Title: Uracil-DNA glycosylase (UNG), Homo sapiens [P13051] (entries 1 to 260 of 520)

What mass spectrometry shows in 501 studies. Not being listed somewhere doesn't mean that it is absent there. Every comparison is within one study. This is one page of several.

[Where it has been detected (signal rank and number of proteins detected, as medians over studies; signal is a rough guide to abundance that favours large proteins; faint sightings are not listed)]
- PEO1 cells: rank 300 of 6300 (1 study)
- OV81.2 cells: rank 390 of 7200 (1 study)
- OV231 cells: rank 510 of 7200 (1 study)
- CD4+ CAR-T cells: rank 660 of 5100 (1 study)
- IMR-32 cells: rank 740 of 3200 (1 study)
- EBC-1 cells: rank 1200 of 7100 (1 study)
- Merkel cell carcinoma xenograft tumor (Homo sapiens with Mus musculus): rank 1600 of 11000 (1 study)
- KM12C cells: rank 1300 of 6800 (1 study)
- HEK293A cells: rank 1100 of 4400 (1 study)
- 2-cell embryo: rank 1400 of 6100 (1 study)
- ALL-SIL cells: rank 1100 of 3300 (1 study)
- mammary xenograft tumor (Homo sapiens with Mus musculus): rank 1700 of 8100 (1 study)
- ventricular zone: rank 1000 of 2600 (1 study)
- Flp-In T-REx 293 cells: rank 1800 of 8300 (1 study)
- adipocytes: rank 1100 of 3000 (1 study)
- LS180 cells: rank 2100 of 11000 (1 study)
- MM.1S cells: rank 1800 of 6800 (3 studies, 1600 to 2000)
- KM12SM cells: rank 1800 of 6700 (1 study)
- interventricular septum: rank 1700 of 5400 (1 study)
- trophectoderm-like cells: rank 2200 of 8600 (1 study)
- OVCAR-3 cells: rank 2200 of 8700 (2 studies, 410 to 4000)
- diffuse intrinsic pontine glioma cells: rank 1200 of 2600 (1 study)
- induced pluripotent stem cells: rank 2200 of 7700 (14 studies, middle half 2000 to 2500)
- LNCaP AI cells: rank 2000 of 6700 (1 study)
- myocardium: rank 2000 of 6000 (1 study)
- HLE-B3 cells: rank 1800 of 4600 (1 study)
- 22Rv1 cells: rank 1900 of 5100 (6 studies, 1200 to 2500)
- pluripotent stem cells: rank 2000 of 5600 (1 study)
- liver metastasis: rank 2300 of 7000 (1 study)
- iPSC-derived cardiomyocyte differentiation culture: rank 1800 of 4400 (1 study)
- H441 cells: rank 2400 of 7700 (2 studies)
- LN-229 cells: rank 1500 of 2900 (1 study)
- H1299 cells: rank 2400 of 7500 (2 studies, 2100 to 2700)
- K029A cells: rank 2300 of 6600 (1 study)
- EA.hy926 cells: rank 2500 of 7900 (2 studies, 2400 to 2600)
- skin tumor: rank 2300 of 6500 (1 study)
- stem cell-derived cerebral organoids: rank 2200 of 5600 (1 study)
- adrenal gland: rank 2300 of 6300 (3 studies, 2000 to 3700)
- prostate tumor orthograft (Homo sapiens with Mus musculus): rank 1600 of 3000 (1 study)
- T-REx-293 cells: rank 2400 of 7100 (2 studies, 2100 to 2800)
- HEK293 Flp-In cells: rank 2700 of 8400 (1 study)
- SW1463 cells: rank 2700 of 8600 (1 study)
- BLM cells: rank 2600 of 7700 (1 study)
- QBI-293 cells: rank 2400 of 7000 (1 study)
- HepG2 cells: rank 2400 of 7000 (16 studies, middle half 2100 to 2900)
- MCF-7 cells: rank 2400 of 6500 (18 studies, middle half 1800 to 3000)
- MOLT-4 cells: rank 2200 of 5600 (2 studies, 1900 to 2500)
- embryoid bodies: rank 2900 of 9500 (1 study)
- prostate cancer cells: rank 2500 of 7100 (3 studies, 590 to 2900)
- SK-MEL-147 cells: rank 2700 of 8000 (1 study)
- KYSE-270 cells: rank 2800 of 8300 (1 study)
- mammary epithelial and breast cancer cell lines: rank 2000 of 4300 (1 study)
- NCI-H2030 cells: rank 2700 of 7900 (1 study)
- A431 cells: rank 2800 of 8000 (2 studies, 2600 to 2900)
- Huh7 cells: rank 2700 of 7400 (9 studies, middle half 2000 to 3600)
- BE(2)-C cells: rank 2700 of 7400 (1 study)
- OVCAR-8 cells: rank 2600 of 6600 (1 study)
- NT2-D1 cells: rank 2200 of 4800 (1 study)
- KM12L4a cells: rank 2400 of 5600 (1 study)
- A1847 cells: rank 2100 of 4400 (1 study)
- embryonic stem cells: rank 2700 of 7200 (5 studies, 1700 to 4600)
- colorectal tumor: rank 2700 of 7000 (2 studies, 2600 to 2800)
- GSC456 glioblastoma stem cells: rank 2700 of 7000 (1 study)
- DLD-1 cells: rank 2900 of 7800 (4 studies, 1600 to 4400)
- PANC-1 cells: rank 2900 of 7800 (3 studies, 2200 to 3600)
- PNT1A cells: rank 2400 of 5300 (1 study)
- ChiPS4 cells: rank 2100 of 3900 (1 study)
- NCI-H292 cells: rank 2600 of 6000 (1 study)
- MFM223 and MDA-MB-231 cells: rank 2800 of 6900 (1 study)
- A431/CCKBR cells: rank 2000 of 3500 (1 study)
- HEK293 cells: rank 2800 of 7000 (32 studies, middle half 2300 to 3300)
- occipital artery: rank 2200 of 4200 (1 study)
- UM-UC-3 cells: rank 2400 of 5200 (1 study)
- lymphoma cell lines: rank 3300 of 9100 (1 study)
- T47D cells: rank 2600 of 5900 (3 studies, 2000 to 3100)
- IMR-90 cells: rank 3000 of 7500 (1 study)
- SK-MEL-2 cells: rank 3100 of 8000 (1 study)
- Flp-In 293 cells: rank 3000 of 7700 (1 study)
- left ventricle: rank 2600 of 5600 (4 studies, 2500 to 3000)
- hESC-derived organoids: rank 3000 of 7200 (1 study)
- 1321N1 cells: rank 3600 of 11000 (1 study)
- glioma stem cells: rank 2900 of 7000 (1 study)
- blastocyst: rank 2700 of 5800 (1 study)
- U-87 MG cells: rank 3100 of 7900 (2 studies)
- LNCaP cells: rank 2800 of 6400 (4 studies, 1900 to 5100)
- tumor pericytes: rank 2600 of 5600 (1 study)
- NB4 cells: rank 2700 of 6000 (1 study)
- MKL-1 cells (Homo sapiens with Merkel cell polyomavirus): rank 2200 of 3900 (1 study)
- HEK293T cells: rank 2800 of 6300 (28 studies, middle half 2500 to 3200)
- Hep3B2.1-7 cells: rank 2900 of 6600 (1 study)
- SW480 cells: rank 3100 of 7400 (6 studies, 1700 to 3800)
- OVSAHO cells: rank 2500 of 5000 (1 study)
- HCT116 cells: rank 2900 of 6700 (17 studies, middle half 2500 to 3400)
- patient-derived tumoroids: rank 2900 of 6600 (1 study)
- LPS141 cells: rank 3300 of 8200 (1 study)
- SU.86.86 cells: rank 3200 of 7900 (1 study)
- MIA PaCa-2 cells: rank 2900 of 6500 (6 studies, 2600 to 3600)
- Mast97 cells: rank 3400 of 8700 (1 study)
- BT-474 cells: rank 2800 of 6100 (3 studies, 2800 to 3400)
- HT-29 cells: rank 3100 of 7100 (6 studies, 1700 to 3700)
- MAST109 cells: rank 3400 of 8700 (1 study)
- A375 cells: rank 3000 of 6800 (7 studies, 2700 to 3500)
- T-ALL cells: rank 3200 of 7500 (1 study)
- NCI-H1975 cells: rank 3300 of 7900 (1 study)
- C3A cells: rank 2200 of 3400 (1 study)
- primary hepatocytes: rank 2700 of 5400 (2 studies, 2100 to 3400)
- VCaP cells: rank 2900 of 6300 (2 studies, 2700 to 3100)
- PSN1 cells: rank 3500 of 8900 (1 study)
- MDA-MB-468 cells: rank 3900 of 11000 (1 study)
- A549 cells (Homo sapiens with Human adenovirus C serotype 5): rank 2800 of 5600 (1 study)
- HMC3 cells: rank 3400 of 8100 (2 studies, 2600 to 4300)
- P12-ICHIKAWA cells: rank 2200 of 3300 (1 study)
- GP2d cells: rank 3000 of 6200 (1 study)
- T cells: rank 2400 of 4000 (1 study)
- iPSC-derived cardiomyocytes: rank 3100 of 6400 (4 studies, 2400 to 4500)
- PC-3 cells: rank 3300 of 7200 (6 studies, 1200 to 4900)
- kidney: rank 2900 of 5400 (2 studies, 2600 to 3100)
- KCNR cells: rank 3600 of 8700 (1 study)
- SCC61 cells: rank 2200 of 3300 (1 study)
- Hs 578T cells: rank 2900 of 5500 (1 study)
- COR-L24 cells: rank 3600 of 8500 (1 study)
- RH36 cells: rank 2500 of 4300 (1 study)
- SW48 cells: rank 2300 of 3400 (1 study)
- ovarian tumor: rank 3600 of 8100 (2 studies, 2900 to 4200)
- iPSC-derived cardiac cells: rank 3300 of 6800 (1 study)
- HepAD38 cells: rank 2600 of 4400 (1 study)
- HL-60 cells: rank 3000 of 5700 (3 studies, 2800 to 3500)
- KARPAS-45 cells: rank 2300 of 3400 (1 study)
- SK-OV-3 cells: rank 2500 of 3900 (1 study)
- A549 cells: rank 3300 of 6900 (19 studies, middle half 2900 to 4100)
- LOUCY cells: rank 2400 of 3600 (1 study)
- cervical squamous cell carcinoma cells: rank 3200 of 6300 (1 study)
- RKO cells: rank 3400 of 7300 (3 studies, 2700 to 3700)
- liver: rank 3100 of 5800 (8 studies, middle half 2700 to 3900)
- SK-MEL-28 cells: rank 4200 of 11000 (1 study)
- HD-MB03 cells: rank 2700 of 4300 (2 studies, 2100 to 3200)
- PEER cells: rank 2400 of 3400 (1 study)
- OE33 cells: rank 2500 of 3700 (1 study)
- AsPC-1 cells: rank 3300 of 6700 (1 study)
- KM12 cells: rank 3400 of 6700 (1 study)
- H460 cells: rank 3300 of 6500 (1 study)
- neural stem cells: rank 3800 of 8400 (2 studies, 3300 to 4200)
- MD55A3 cells: rank 3600 of 7700 (1 study)
- skin: rank 2900 of 5100 (2 studies, 2700 to 3100)
- medulloblastoma tumor: rank 3800 of 8300 (1 study)
- neural progenitor cells: rank 3500 of 7300 (3 studies, 2100 to 3700)
- IGROV1 cells: rank 3000 of 5200 (1 study)
- LX-2 cells: rank 3500 of 7300 (2 studies, 2900 to 4200)
- HaCaT cells: rank 3900 of 9000 (2 studies, 3500 to 4400)
- cerebral organoids: rank 3300 of 6500 (4 studies, 1700 to 4600)
- colon organoids: rank 3600 of 7500 (1 study)
- SUM159PT cells: rank 3300 of 6400 (1 study)
- SK-N-BE(2) cells: rank 3400 of 6600 (2 studies, 3300 to 3400)
- MDA-MB-231 cells: rank 3300 of 6100 (12 studies, middle half 2300 to 4100)
- lung adenocarcinoma cells: rank 3500 of 7100 (2 studies, 2200 to 4900)
- iPSC-derived neurons: rank 3600 of 7500 (4 studies, 1900 to 5200)
- LS1034 cells: rank 3700 of 7900 (1 study)
- heart left ventricle: rank 3500 of 6800 (2 studies, 3300 to 3600)
- Jurkat cells: rank 3500 of 6800 (11 studies, middle half 2400 to 3800)
- MCF10A cells: rank 3600 of 7300 (4 studies, 2600 to 4100)
- mobilized peripheral blood CD34+ cells: rank 3900 of 8300 (1 study)
- heart: rank 2800 of 4200 (1 study)
- medulloblastoma: rank 3700 of 7700 (2 studies)
- KG-1a cells: rank 3300 of 6000 (1 study)
- leukemic stem/progenitor cells: rank 3800 of 7800 (1 study)
- N/TERT-1 keratinocytes: rank 3500 of 6900 (1 study)
- A549 cells (Homo sapiens with Influenza A virus): rank 3500 of 6800 (2 studies, 2100 to 4900)
- left atrium: rank 3100 of 5300 (1 study)
- Kasumi-1 cells: rank 3100 of 5200 (2 studies, 2800 to 3300)
- PLB-985 cells: rank 3300 of 5900 (1 study)
- HCT-15 cells: rank 3300 of 5900 (2 studies, 2400 to 4200)
- KMS-34 cells: rank 3000 of 4700 (1 study)
- MV4-11 cells: rank 3800 of 7400 (3 studies, 3200 to 4300)
- brainstem: rank 2800 of 4000 (1 study)
- SK-N-BE(2) cells (Homo sapiens with Human alphaherpesvirus 3): rank 3300 of 5600 (1 study)
- temporal artery: rank 2900 of 4200 (1 study)
- prostate cancer organoids: rank 3700 of 7100 (1 study)
- osteosarcoma cells: rank 3700 of 7100 (1 study)
- memory T cells: rank 3300 of 5500 (1 study)
- Ewing sarcoma cells: rank 3800 of 7300 (1 study)
- colorectal cancer organoids: rank 3600 of 6300 (2 studies, 3500 to 3600)
- SNU-C5 cells (Homo sapiens with Escherichia coli): rank 4300 of 9100 (1 study)
- right atrium: rank 3200 of 5200 (2 studies, 3000 to 3500)
- A549-ACE2 cells (Homo sapiens with Severe acute respiratory syndrome-related coronavirus): rank 3400 of 5700 (1 study)
- U2OS cells: rank 3800 of 7000 (8 studies, middle half 3100 to 4300)
- Huh7 cells (Homo sapiens with MERS coronavirus): rank 3700 of 6900 (1 study)
- pancreatic cancer cells: rank 3800 of 7000 (2 studies, 3300 to 4300)
- THP-1 cells: rank 3600 of 6400 (3 studies, 1200 to 4500)
- SK-N-BE(2)-C cells: rank 3100 of 4700 (1 study)
- MCF7 and T47D cells: rank 3900 of 7400 (1 study)
- SNU-C5 cells: rank 4000 of 8000 (1 study)
- induced hepatocytes: rank 3500 of 5900 (1 study)
- HMy2.C1R cells: rank 4000 of 7700 (1 study)
- induced neurons: rank 4200 of 8700 (2 studies, 3400 to 5100)
- LGG275 astrocytoma cells: rank 3300 of 5300 (1 study)
- cortical organoids: rank 3500 of 6100 (1 study)
- NCI-H660 cells: rank 4400 of 9500 (1 study)
- A549-ACE2 cells: rank 3500 of 6000 (2 studies, 3300 to 3700)
- CD4+ T cells: rank 4000 of 7700 (1 study)
- ERα-CALUX cells: rank 3100 of 4700 (1 study)
- melanoma cells: rank 3900 of 7400 (1 study)
- A549-ACE2 cells (Homo sapiens with Severe acute respiratory syndrome coronavirus 2): rank 3500 of 6000 (2 studies, 3100 to 4000)
- choroid plexus organoids: rank 3700 of 6300 (1 study)
- HPAC cells: rank 3600 of 6100 (1 study)
- BT-20 cells: rank 4200 of 8100 (1 study)
- SW620 cells: rank 3800 of 6800 (3 studies, 1700 to 3900)
- SH-SY5Y cells: rank 4300 of 8600 (8 studies, middle half 3300 to 4900)
- breast tumor: rank 3200 of 4600 (1 study)
- DU145 cells: rank 3700 of 6200 (2 studies)
- lung tumor: rank 3900 of 6800 (2 studies, 3200 to 4500)
- valve interstitial cells: rank 4100 of 7600 (1 study)
- gastric cancer cell lines: rank 4000 of 7500 (1 study)
- Caco-2 cells (Homo sapiens with Severe acute respiratory syndrome coronavirus 2): rank 3200 of 4700 (2 studies, 3000 to 3400)
- NIH:OVCAR-3 cells: rank 3300 of 4900 (1 study)
- glioblastoma cells: rank 4400 of 8700 (2 studies, 3600 to 5200)
- giant cell tumor of bone cells: rank 4000 of 7000 (1 study)
- telencephalic organoids: rank 3600 of 5900 (1 study)
- colon cancer cells: rank 3700 of 6100 (1 study)
- HCCLM3 cells: rank 3600 of 5800 (1 study)
- BT-549 cells: rank 4000 of 7000 (3 studies, 3300 to 5200)
- MEL202 R625G-DEG cells: rank 4300 of 7900 (1 study)
- CD34+ hematopoietic stem/progenitor cells: rank 4000 of 7000 (1 study)
- MEG-01 cells: rank 4100 of 7300 (2 studies, 3700 to 4500)
- breast: rank 3700 of 5900 (1 study)
- low-grade serous ovarian carcinoma cell lines: rank 3600 of 5500 (1 study)
- proximal tubular epithelial cells: rank 3900 of 6400 (1 study)
- cultured breast cell line: rank 4100 of 6900 (1 study)
- CD8+ CAR-T cells: rank 3900 of 6400 (1 study)
- Ishikawa cells: rank 4000 of 6800 (1 study)
- hepatocytes: rank 3500 of 5200 (1 study)
- ML-2 cells: rank 3700 of 5800 (1 study)
- luminal progenitor cells: rank 3700 of 5800 (1 study)
- SNU-423 cells: rank 4000 of 6600 (1 study)
- cultured adipocytes: rank 3800 of 6000 (1 study)
- HEL cells: rank 3600 of 5500 (1 study)
- MelJuSo cells: rank 4000 of 6700 (1 study)
- germinal vesicle oocytes: rank 3800 of 6000 (1 study)
- A2780 cells: rank 4300 of 7600 (2 studies, 3900 to 4700)
- AML cells: rank 3800 of 6000 (3 studies, 3300 to 3900)
- Huh7 cells (Homo sapiens with SARS coronavirus): rank 4000 of 6500 (1 study)
- U-937 cells: rank 3800 of 5800 (1 study)
- NCI-H929 cells: rank 4600 of 8500 (1 study)
- GAMG cells: rank 4300 of 7000 (2 studies, 4200 to 4300)
- double-positive cells: rank 3900 of 5800 (1 study)
- SKOV3-IP1 cells: rank 4100 of 6300 (1 study)
- liver spheroids: rank 3900 of 5900 (1 study)
- KG-1 cells: rank 4000 of 6000 (1 study)
- endothelial colony forming cells: rank 4700 of 8300 (1 study)
- iPSC-derived dopaminergic neurons: rank 4900 of 8800 (1 study)
- neurons: rank 4000 of 5800 (1 study)
- HAP1 cells: rank 4400 of 7200 (8 studies, middle half 3800 to 4600)
- K562 cells: rank 4600 of 7600 (4 studies, 4300 to 5300)
- cancer cell lines: rank 4500 of 7300 (1 study)
- SD-1 cells: rank 4000 of 5700 (1 study)
- EOL-1 cells: rank 4000 of 5900 (1 study)
- OPM-2 cells: rank 4800 of 8100 (1 study)
- RS4;11 cells: rank 4100 of 5800 (1 study)
- Ramos cells: rank 4400 of 6800 (1 study)
- cultured cancer cells: rank 4900 of 8300 (1 study)
- TT cells: rank 4800 of 8100 (1 study)